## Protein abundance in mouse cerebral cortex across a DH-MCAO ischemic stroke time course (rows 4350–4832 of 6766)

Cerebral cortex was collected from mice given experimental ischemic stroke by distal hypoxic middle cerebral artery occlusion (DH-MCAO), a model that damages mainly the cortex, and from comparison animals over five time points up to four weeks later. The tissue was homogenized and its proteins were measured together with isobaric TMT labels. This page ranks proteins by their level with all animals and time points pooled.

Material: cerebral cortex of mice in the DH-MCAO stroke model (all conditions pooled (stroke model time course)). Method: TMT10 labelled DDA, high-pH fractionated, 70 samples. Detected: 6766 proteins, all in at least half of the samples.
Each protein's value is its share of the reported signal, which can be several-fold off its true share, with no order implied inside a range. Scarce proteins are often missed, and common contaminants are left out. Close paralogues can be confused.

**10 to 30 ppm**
* Aars2
* Abcb9
* Ada
* Afg1l
* Ag2
* Agt
* Ahsa2
* Aldh16a1
* Ambp
* Amigo1
* Anapc2
* Anapc4
* Ankrd63
* Ap1s2
* Apoc3
* Apool
* Arhgef1
* Arl6ip1
* Armh3
* Astn2
* Atg12
* Atxn7l3b
* Bad
* Bbs9
* Bcam
* Bcl2l1
* Begain
* Bgn
* Bid
* Bnip1
* Bod1
* Brd3
* Bri3bp
* Brms1l
* C9orf72
* Ca10
* Ca7
* Cab39l
* Ccdc85a
* Ccdc85b
* Ccm2
* Cd44
* Cd63
* Cdip1
* Cdk13
* Cdk2ap1/Cdk2ap2
* Cdk5rap3
* Cenpe
* Cfp
* Chd5
* Chmp6
* Cldn11
* Cmtm4
* Cnr1
* Cntn3
* Cobl
* Cobll1
* Colgalt1
* Commd4
* Coq8a
* Cpne2
* Cpne9
* Cpsf4
* Cr1l
* Creg1
* Csnk1e
* Ctcf
* Ctdp1
* Ctla2a
* Cttnbp2nl
* Cxxc1
* Dad1
* Dda1
* Ddx21
* Dennd1a
* Dennd4c
* Desi1
* Diablo
* Dis3
* Dnlz
* Eef1akmt2
* Eef2k
* Efnb1
* Efr3a
* Eif1ad
* Eif4e2
* Eloa
* Enpp4
* Ephb2
* Eps8
* Erbin
* Ermp1
* Exosc2
* Exosc9
* Fadd
* Faim2
* Fam168a
* Fam210a
* Fbxo38
* Fbxo42
* Fbxo44
* Fbxo7
* Fen1
* Ferry3
* Fibp
* Fmn1
* Fra10ac1
* Fut11
* Fxn
* Galc
* Galnt16
* Gatc
* Gfra1
* Ggh
* Glcci1
* Glmn
* Glrx2
* Gne
* Gorasp1
* Gpnmb
* Gprc5b
* Gramd1b
* Grk6
* Grm7
* Grwd1
* Gstt2
* Gtf3c4
* Guf1
* H2-Q10
* Hdac1
* Hdac3
* Hebp2
* Herc2
* Hk3
* Hmgn1
* Hmgn5
* Homer3
* Hook1
* Hpf1
* Il18
* Ing4
* Inpp5b
* Insr
* Jmjd6
* Kcnd2
* Kcnj3
* Kctd1
* Kctd4
* Kctd6
* Khdrbs2
* Kiaa0319l
* Kiaa1671
* Klhl22
* Klhl3
* Klk1b9
* Klkb1
* Kptn
* L3hypdh
* Larp4
* Lifr
* Lmbrd2
* Lmo4
* Lpin2
* Lrba
* Lsm1
* Map3k5
* Map4k3
* Map4k5
* Mapda
* Mast3
* Mcam
* Mdga2
* Mdk
* Mea1
* Mfge8
* Mid1ip1
* Mief1
* Mmaa
* Mms19
* Mob1a/Mob1b
* Mobp
* Mpdz
* Mpped2
* Mrpl16
* Mrpl22
* Mrpl4
* Mrpl40
* Mrpl48
* Mrpl50
* Mrpl54
* Mrpl57
* Mrps11
* Mrps12
* Mrps17
* Mrps18c
* Mrps2
* Mrps21
* Mtnd1
* Mtnd4
* Mtpap
* Mturn
* Mtus2
* Myh1/Myh4/Myh3/…
* Myo1c
* Myo1e
* Nat9
* Ncf1
* Ndufaf8
* Nes
* Nfat5
* Nfyc
* Nkiras1
* Nme7
* Noct
* Nop58
* Npc1
* Npy
* Nsdhl
* Nsg1
* Ntng1
* Nubp2
* Nubpl
* Nup107
* Nup85
* Nup88
* Olfml3
* Os9
* Otud7a
* Pald1
* Pcdhb14
* Pcdhga4
* Pdcd4
* Pdcl3
* Pde8b
* Peg3
* Pex14
* Pex5
* Pex7
* Pgghg
* Pggt1b
* Phkg1
* Phospho2
* Pi4k2a
* Pi4kb
* Pigt
* Pih1d1
* Pik3c2a
* Pik3r2
* Pja1
* Pla2g6
* Pld4
* Plekhf2
* Plod1
* Plxdc2
* Pmvk
* Pnkd
* Pofut1
* Polr2g
* Pon2
* Pou3f1/Pou3f2/Pou3f3/…
* Ppox
* Ppp1r18
* Ppp2r2b
* Ppp3cc
* Ppp4r4
* Ppwd1
* Prkaa1
* Prkcz
* Prkg1
* Prkrip1
* Prmt7
* Prorsd1
* Pros1
* Psd2
* Psme4
* Pter
* Ptprf
* Ptrh2
* Q5EBG8 Uncharacterized protein C1orf50 homolog
* Q8BGC1 UPF0489 protein C5orf22 homolog
* Q8WUR0 Protein C19orf12 homolog
* Qsox1
* Qtrt1
* Rab22a
* Rab28
* Rab2b
* Rabac1
* Ranbp6
* Rars2
* Rbm5
* Rcn3
* Rdh11
* Rgs9
* Rhoc
* Rigi
* Rnaset2
* Rnf2
* Rnf31
* Rngtt
* Rpa3
* Rpp30
* Rprd2
* Rpusd2
* Rras
* Rrm1
* Rtkn
* Rtn4rl2
* Scaf8
* Scrib
* Scube1
* Scyl1
* Sec11c
* Sec61b
* Sel1l
* Sema4b
* Serpina10
* Serpina6
* Setd1b
* Sgpl1
* Sh3pxd2b
* Shh/Ihh
* Shmt1
* Sike1
* Slc22a17
* Slc23a2
* Slc25a20
* Slc30a1
* Slc30a9
* Slc39a6
* Slc4a3
* Slc7a14
* Slc7a5
* Slc9a7
* Slit2
* Snapin
* Snrk
* Snrnp27
* Snx18
* Snx32
* Spcs2
* Speg
* Sqor
* Stab1
* Stag2
* Stam2
* Stard5
* Stard7
* Steep1
* Surf1
* Surf4
* Svop
* Sympk
* Syne2
* Syt17
* Taok3
* Tcaf1
* Tceal1
* Tdrd3
* Terf2ip
* Tes
* Tgoln1
* Thoc1
* Thoc2
* Thumpd3
* Timm29
* Timmdc1
* Tlk2
* Tlr13
* Tmem109
* Tmem11
* Tmem43
* Tmf1
* Tnfaip8
* Tnip1
* Tom1l1
* Tomm20
* Top2b
* Tox4
* Tpd52l1
* Tprkb
* Traf3
* Trim23
* Trim25
* Trmt1l
* Trmt61a
* Tssc4
* Ttc33
* Ttc4
* Tubgcp4
* Ubr5
* Ufsp2
* Vezt
* Vldlr
* Wac
* Wdr20
* Wdr33
* Wdr4
* Wdr73
* Wipf1
* Wwox
* Yy1
* Zfand1
* Znf598

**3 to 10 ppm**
* Abca2
* Acad10
* Acot8
* Aga
* Ankle2
* Ankrd49
* Aox1
* Arhgap17
* Arhgap39
* Arhgap45
* Aven
* Cd68
* Cdk16
* Cdr2l
* Celsr2
* Chadl
* Coa5
* Cpne7
* Cyp51a1
* Dcakd
* Depdc5
* Dkc1
* Dnajc16
* Dpf1
* Echdc2
* Eif2s3y
* Eif4ebp2
* Exosc7
* Fam219a
* Fundc1
* Gabra4
* Gmeb2
* Gpatch11
* Hdac11
* Hmg20a
* Ints1
* Irf2bp1
* Kcmf1
* Kctd8
* Klk1b8
* Lipt2
* Maco1
* Mertk
* Mettl13
* Mrpl55
* Msrb3
* Mto1
* Nfib
* Nfkb1
* Nubp1
* Nudt19
* Nup43
* Nup50
* Nyap2
* Osbpl3
* Papolg
* Pml
* Q6PIU9 Uncharacterized protein FLJ45252 homolog
* Q8K039 Uncharacterized protein KIAA1143 homolog
* Rab27b
* Rab3il1
* Ralb
* Rchy1
* Rpl39
* Slc25a42
* Smarcc1
* Sugp1
* Svip
* Tmem126a
* Tmem163
* Tnfrsf21
* Top3b
* Tpbg
* Ttpal
* Tyro3
* Ube2g2
* Vcpkmt
* Wipi1
* Ypel5
* Zmpste24